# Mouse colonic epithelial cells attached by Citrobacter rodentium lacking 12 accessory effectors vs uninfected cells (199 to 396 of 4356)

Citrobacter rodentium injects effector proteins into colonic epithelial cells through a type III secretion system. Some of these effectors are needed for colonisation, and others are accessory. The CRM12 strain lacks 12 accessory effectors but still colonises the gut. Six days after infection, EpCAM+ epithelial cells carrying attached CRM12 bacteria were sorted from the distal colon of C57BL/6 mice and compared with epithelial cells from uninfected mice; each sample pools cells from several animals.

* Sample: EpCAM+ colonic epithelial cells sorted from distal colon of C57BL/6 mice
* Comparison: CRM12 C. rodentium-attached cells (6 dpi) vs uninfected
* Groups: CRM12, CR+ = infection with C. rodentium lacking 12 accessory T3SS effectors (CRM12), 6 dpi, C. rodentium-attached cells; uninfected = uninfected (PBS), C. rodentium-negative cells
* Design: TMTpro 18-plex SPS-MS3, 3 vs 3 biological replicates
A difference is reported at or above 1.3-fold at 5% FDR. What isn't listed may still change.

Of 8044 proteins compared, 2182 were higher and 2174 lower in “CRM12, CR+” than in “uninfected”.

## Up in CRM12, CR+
gene	protein	matched species	fold change	q
minD	Septum site-determining protein MinD	Citrobacter rodentium	8.8×	4e-05
rpoB	DNA-directed RNA polymerase subunit beta	Citrobacter rodentium	8.8×	1e-05
pykF	Pyruvate kinase	Citrobacter rodentium	8.7×	1e-05
lpp	Major outer membrane lipoprotein Lpp	Citrobacter rodentium	8.7×	2e-05
ubiB	Probable protein kinase UbiB	Citrobacter rodentium	8.7×	0.0003
mscS	Small-conductance mechanosensitive channel	Citrobacter rodentium	8.6×	4e-05
gnd	6-phosphogluconate dehydrogenase, decarboxylating	Citrobacter rodentium	8.5×	5e-05
grcA	Autonomous glycyl radical cofactor	Citrobacter rodentium	8.5×	5e-05
sucB	Dihydrolipoyllysine-residue succinyltransferase component of 2-oxoglutarate dehydrogenase complex	Citrobacter rodentium	8.5×	3e-05
ROD_08791	Epimerase domain-containing protein	Citrobacter rodentium	8.5×	0.0002
fabF	3-oxoacyl-[acyl-carrier-protein] synthase 2	Citrobacter rodentium	8.5×	5e-05
psd	Phosphatidylserine decarboxylase proenzyme	Citrobacter rodentium	8.5×	2e-05
ROD_27911	Putative periplasmic solute-binding protein of ABC transporter	Citrobacter rodentium	8.5×	0.0002
rpmD	50S ribosomal protein L30	Citrobacter rodentium	8.5×	4e-05
fliY	Cystine-binding periplasmic protein	Citrobacter rodentium	8.5×	3e-05
cspA	Cold shock protein	Citrobacter rodentium	8.5×	4e-05
rpsA	30S ribosomal protein S1	Citrobacter rodentium	8.3×	3e-05
elbB	Glyoxalase	Citrobacter rodentium	8.2×	0.0003
ndh	NADH dehydrogenase	Citrobacter rodentium	8.2×	0.0002
Abca1	Phospholipid-transporting ATPase ABCA1	Mus musculus	8.2×	0.0001
rho	Transcription termination factor Rho	Citrobacter rodentium	8.2×	3e-05
argG	Argininosuccinate synthase	Citrobacter rodentium	8.2×	7e-05
rpsI	30S ribosomal protein S9	Citrobacter rodentium	8.2×	2e-05
cysN	Sulfate adenylyltransferase subunit 1	Citrobacter rodentium	8.2×	5e-05
ROD_33221	Putative acetyltransferase	Citrobacter rodentium	8.2×	0.0002
dnaK	Chaperone protein DnaK	Citrobacter rodentium	8.2×	4e-05
aceE	Pyruvate dehydrogenase E1 component	Citrobacter rodentium	8.2×	3e-05
panC	Pantothenate synthetase	Citrobacter rodentium	8.2×	5e-05
crr	Glucose-specific PTS system EIIA component	Citrobacter rodentium	8.1×	2e-05
rplA	50S ribosomal protein L1	Citrobacter rodentium	8.1×	2e-05
mscL	Large-conductance mechanosensitive channel	Citrobacter rodentium	8.1×	4e-05
infB	Translation initiation factor IF-2	Citrobacter rodentium	8.1×	3e-05
ROD_11651	Putative nucleotide-binding protein	Citrobacter rodentium	8×	0.0003
pal	Peptidoglycan-associated protein	Citrobacter rodentium	8×	5e-05
secY	Protein translocase subunit SecY	Citrobacter rodentium	8×	6e-05
rplN	50S ribosomal protein L14	Citrobacter rodentium	8×	3e-05
argH	Argininosuccinate lyase	Citrobacter rodentium	7.9×	5e-05
argB	Acetylglutamate kinase	Citrobacter rodentium	7.9×	5e-05
lpxA	Acyl-[acyl-carrier-protein]--UDP-N-acetylglucosamine O-acyltransferase	Citrobacter rodentium	7.9×	2e-05
rps16	30S ribosomal protein S16	Citrobacter rodentium	7.9×	2e-05
nuoI	NADH-quinone oxidoreductase subunit I	Citrobacter rodentium	7.9×	0.0002
pheT	Phenylalanine--tRNA ligase beta subunit	Citrobacter rodentium	7.9×	3e-05
yidC	Membrane protein insertase YidC	Citrobacter rodentium	7.9×	8e-05
pykA	Pyruvate kinase	Citrobacter rodentium	7.8×	3e-05
groL	Chaperonin GroEL	Citrobacter rodentium	7.8×	2e-05
stpA	DNA-binding protein	Citrobacter rodentium	7.8×	4e-05
pfkA	ATP-dependent 6-phosphofructokinase	Citrobacter rodentium	7.8×	4e-05
fkpA	Peptidyl-prolyl cis-trans isomerase	Citrobacter rodentium	7.8×	7e-05
ROD_09341	Putative prophage lipoprotein	Citrobacter rodentium	7.8×	0.0003
groS	Co-chaperonin GroES	Citrobacter rodentium	7.7×	3e-05
Slc5a9	Sodium/glucose cotransporter 4	Mus musculus	7.7×	2e-05
argD	Acetylornithine/succinyldiaminopimelate aminotransferase	Citrobacter rodentium	7.7×	3e-05
pdxK	pyridoxal kinase	Citrobacter rodentium	7.7×	0.0002
tktA	Transketolase	Citrobacter rodentium	7.7×	6e-05
ilvC	Ketol-acid reductoisomerase (NADP(+))	Citrobacter rodentium	7.7×	2e-05
fabI	Enoyl-[acyl-carrier-protein] reductase	Citrobacter rodentium	7.7×	5e-05
espA	T3SS translocator protein EspA	Citrobacter rodentium	7.7×	5e-05
dnaJ	Chaperone protein DnaJ	Citrobacter rodentium	7.6×	0.0001
srmB	ATP-dependent RNA helicase SrmB	Citrobacter rodentium	7.6×	0.0009
slyB	Outer membrane lipoprotein	Citrobacter rodentium	7.6×	3e-05
leuB	3-isopropylmalate dehydrogenase	Citrobacter rodentium	7.6×	0.0001
ROD_48351	Putative nucleotide-binding protein	Citrobacter rodentium	7.5×	0.0001
Fosb	Protein FosB	Mus musculus	7.5×	9e-05
nlpD	Lipoprotein	Citrobacter rodentium	7.5×	0.0003
rpoD	RNA polymerase sigma factor RpoD	Citrobacter rodentium	7.5×	0.0001
Slc2a5	Solute carrier family 2, facilitated glucose transporter member 5	Mus musculus	7.4×	0.0002
hns	DNA-binding protein	Citrobacter rodentium	7.4×	5e-05
Ccn1	CCN family member 1	Mus musculus	7.4×	5e-05
rplC	50S ribosomal protein L3	Citrobacter rodentium	7.4×	9e-05
rhlB	ATP-dependent RNA helicase RhlB	Citrobacter rodentium	7.4×	5e-05
pntB	NAD(P) transhydrogenase subunit beta	Citrobacter rodentium	7.4×	7e-05
hslT	Small heat shock protein IbpA	Citrobacter rodentium	7.4×	0.0009
rpsL	30S ribosomal protein S12	Citrobacter rodentium	7.4×	5e-05
mgtA	Magnesium-transporting ATPase, P-type 1	Citrobacter rodentium	7.4×	3e-05
ROD_04511	Alkyl hydroperoxide reductase C	Citrobacter rodentium	7.4×	6e-05
fepA	Ferrienterobactin TonB-dependent receptor (Enterobactin outer-membrane receptor)	Citrobacter rodentium	7.3×	1e-05
tatA	Sec-independent protein translocase protein TatA	Citrobacter rodentium	7.3×	5e-05
ROD_41711	YicC family protein	Citrobacter rodentium	7.3×	5e-05
ihfA	Integration host factor subunit alpha	Citrobacter rodentium	7.3×	0.0002
Dhrs9	Dehydrogenase/reductase SDR family member 9	Mus musculus	7.3×	5e-05
typA	50S ribosomal subunit assembly factor BipA	Citrobacter rodentium	7.3×	3e-05
fis	DNA-binding protein Fis	Citrobacter rodentium	7.3×	5e-05
htrA	Periplasmic serine endoprotease DegP-like	Citrobacter rodentium	7.3×	3e-05
Duoxa2	Dual oxidase maturation factor 2	Mus musculus	7.2×	7e-05
secD	Protein translocase subunit SecD	Citrobacter rodentium	7.2×	4e-05
fabD	Malonyl CoA-acyl carrier protein transacylase	Citrobacter rodentium	7.2×	0.0005
rpsJ	30S ribosomal protein S10	Citrobacter rodentium	7.2×	2e-05
guaA	GMP synthase [glutamine-hydrolyzing]	Citrobacter rodentium	7.2×	3e-05
galU	UTP--glucose-1-phosphate uridylyltransferase	Citrobacter rodentium	7.2×	3e-05
proA	Gamma-glutamyl phosphate reductase	Citrobacter rodentium	7.2×	4e-05
icd	Isocitrate dehydrogenase	Citrobacter rodentium	7.1×	5e-05
atpH	ATP synthase subunit delta	Citrobacter rodentium	7.1×	3e-05
dacA	serine-type D-Ala-D-Ala carboxypeptidase	Citrobacter rodentium	7.1×	9e-05
osmE	Osmotically inducible lipoprotein E	Citrobacter rodentium	7.1×	6e-05
rplO	50S ribosomal protein L15	Citrobacter rodentium	7.1×	0.0001
ilvD	Dihydroxy-acid dehydratase	Citrobacter rodentium	7.1×	4e-05
lipA	Lipoyl synthase	Citrobacter rodentium	7.1×	0.0002
ROD_46411	CRM domain-containing protein	Citrobacter rodentium	7.1×	0.0003
ssuE	FMN reductase (sulfate starvation-induced protein)	Citrobacter rodentium	7.1×	9e-05

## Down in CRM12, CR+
gene name	description	fold change	q
Mcoln1	Mucolipin-1	3.3×	4e-05
Btnl1	Butyrophilin-like protein 1	3.3×	4e-05
Ugdh	UDP-glucose 6-dehydrogenase	3.3×	2e-05
Abcb1a	ATP-dependent translocase ABCB1	3.2×	4e-05
Ppp2r5b	Serine/threonine-protein phosphatase 2A 56 kDa regulatory subunit beta isoform	3.2×	8e-05
Stxbp1	Syntaxin-binding protein 1	3.2×	4e-05
Galk2	N-acetylgalactosamine kinase	3.2×	6e-05
Dhrs11	Dehydrogenase/reductase SDR family member 11	3.2×	7e-05
Pkm	Pyruvate kinase PKM	3.2×	4e-05
Pnpo	Pyridoxine-5'-phosphate oxidase	3.2×	0.001
Arg2	Arginase-2, mitochondrial	3.2×	0.0002
Acy3	N-acyl-aromatic-L-amino acid amidohydrolase (carboxylate-forming)	3.2×	0.0001
Enoph1	Enolase-phosphatase E1	3.2×	0.001
Blvrb	Flavin reductase (NADPH)	3.2×	4e-05
Akr1e2	1,5-anhydro-D-fructose reductase	3.2×	8e-05
Thumpd3	tRNA (guanine(6)-N(2))-methyltransferase THUMP3	3.1×	5e-05
Gca	Grancalcin	3.1×	0.0002
Acyp1	Acylphosphatase-1	3.1×	0.0005
Igf2bp2	Insulin-like growth factor 2 mRNA-binding protein 2	3.1×	4e-05
Nlrp6	NACHT, LRR and PYD domains-containing protein 6	3.1×	3e-05
Agfg2	Arf-GAP domain and FG repeat-containing protein 2	3.1×	3e-05
Slc4a4	Electrogenic sodium bicarbonate cotransporter 1	3.1×	9e-05
Nudt4	Diphosphoinositol polyphosphate phosphohydrolase 2	3.1×	8e-05
Purb	Transcriptional regulator protein Pur-beta	3.1×	2e-05
Cda	Cytidine deaminase	3.1×	7e-05
S100a1	Protein S100-A1	3.1×	7e-05
Filip1l	Filamin A-interacting protein 1-like	3.1×	4e-05
Wdr44	WD repeat-containing protein 44	3.1×	4e-05
Nt5c3a	Cytosolic 5'-nucleotidase 3A	3.1×	4e-05
Slc26a2	Sulfate transporter	3.1×	7e-05
Gstm3	Glutathione S-transferase Mu 3	3.1×	7e-05
Txndc17	Thioredoxin domain-containing protein 17	3×	4e-05
Plekhf2	Pleckstrin homology domain-containing family F member 2	3×	4e-05
Tacc2	Transforming acidic coiled-coil-containing protein 2	3×	3e-05
Pgm2	Phosphopentomutase	3×	2e-05
Abcb11	Bile salt export pump	3×	6e-05
Relb	Transcription factor RelB	3×	0.0002
Themis3	Protein THEMIS3	3×	4e-05
Map4	Microtubule-associated protein 4	3×	3e-05
Stk17b	Serine/threonine-protein kinase 17B	3×	3e-05
Pdk2	[Pyruvate dehydrogenase (acetyl-transferring)] kinase isozyme 2, mitochondrial	3×	3e-05
Wdr1	WD repeat-containing protein 1	3×	4e-05
Pnp	Purine nucleoside phosphorylase	3×	4e-05
Anp32a	Acidic leucine-rich nuclear phosphoprotein 32 family member A	3×	3e-05
Gsta4	Glutathione S-transferase A4	3×	7e-05
Phlpp2	PH domain leucine-rich repeat-containing protein phosphatase 2	3×	4e-05
Gstm2	Glutathione S-transferase Mu 2	3×	7e-05
Mical3	[F-actin]-monooxygenase MICAL3	3×	0.0002
Cmpk1	UMP-CMP kinase	3×	5e-05
Nt5c	5'(3')-deoxyribonucleotidase, cytosolic type	3×	7e-05
Ostf1	Osteoclast-stimulating factor 1	3×	8e-05
Adk	Adenosine kinase	2.9×	2e-05
Akr1b1	Aldo-keto reductase family 1 member B1	2.9×	2e-05
Nadsyn1	Glutamine-dependent NAD(+) synthetase	2.9×	0.0001
Sult1a1	Sulfotransferase 1A1	2.9×	0.0003
Nfkb2	Nuclear factor NF-kappa-B p100 subunit	2.9×	0.0002
Cdkn1b	Cyclin-dependent kinase inhibitor 1B	2.9×	7e-05
Coro1b	Coronin-1B	2.9×	2e-05
Acss2	Acetyl-coenzyme A synthetase, cytoplasmic	2.9×	5e-05
Pbld2	Phenazine biosynthesis-like domain-containing protein 2	2.9×	0.0001
Acap2	Arf-GAP with coiled-coil, ANK repeat and PH domain-containing protein 2	2.9×	3e-05
Ezr	Ezrin	2.9×	3e-05
Bcl2l14	Apoptosis facilitator Bcl-2-like protein 14	2.9×	4e-05
Pip5k1b	Phosphatidylinositol 4-phosphate 5-kinase type-1 beta	2.9×	4e-05
Prkcd	Protein kinase C delta type	2.9×	4e-05
Reg4	Regenerating islet-derived protein 4	2.9×	0.0005
Ppp3r1	Calcineurin subunit B type 1	2.9×	5e-05
Gpx4	Phospholipid hydroperoxide glutathione peroxidase GPX4	2.9×	4e-05
Txn	Thioredoxin	2.9×	2e-05
Gsn	Gelsolin	2.9×	3e-05
Sod1	Superoxide dismutase [Cu-Zn]	2.9×	2e-05
Gsdme	Gasdermin-E	2.9×	6e-05
Cox7a1	Cytochrome c oxidase subunit 7A1, mitochondrial	2.9×	0.0001
Gsdmc2	Gasdermin-C2	2.9×	4e-05
Crkl	Crk-like protein	2.8×	4e-05
Trim62	E3 ubiquitin-protein ligase TRIM62	2.8×	6e-05
Nagk	N-acetyl-D-glucosamine kinase	2.8×	0.0002
Tkfc	Triokinase/FMN cyclase	2.8×	0.0001
Gnl1	Guanine nucleotide-binding protein-like 1	2.8×	5e-05
Shpk	Sedoheptulokinase	2.8×	0.0006
Arpc1a	Actin-related protein 2/3 complex subunit 1A	2.8×	8e-05
Fbp2	Fructose-1,6-bisphosphatase isozyme 2	2.8×	3e-05
Sbds	Ribosome maturation protein SBDS	2.8×	3e-05
Pgp	Glycerol-3-phosphate phosphatase	2.8×	5e-05
Naprt	Nicotinate phosphoribosyltransferase	2.8×	4e-05
Iyd	Iodotyrosine deiodinase 1	2.8×	5e-05
Pgls	6-phosphogluconolactonase	2.8×	4e-05
Osbpl11	Oxysterol-binding protein-related protein 11	2.8×	7e-05
Gmfb	Glia maturation factor beta	2.8×	0.0001
Fxyd4	FXYD domain-containing ion transport regulator 4	2.8×	0.0001
Ppm1h	Protein phosphatase 1H	2.8×	0.0007
Atox1	Copper transport protein ATOX1	2.8×	6e-05
Naaladl1	Aminopeptidase NAALADL1	2.8×	0.0005
Ankh	Mineralization regulator ANKH	2.8×	8e-05
Cfl2	Cofilin-2	2.8×	0.0001
Dgkq	Diacylglycerol kinase theta	2.8×	0.0001
Plcd1	1-phosphatidylinositol 4,5-bisphosphate phosphodiesterase delta-1	2.8×	5e-05
Hpcal1	Hippocalcin-like protein 1	2.7×	0.0002
Gdi1	Rab GDP dissociation inhibitor alpha	2.7×	6e-05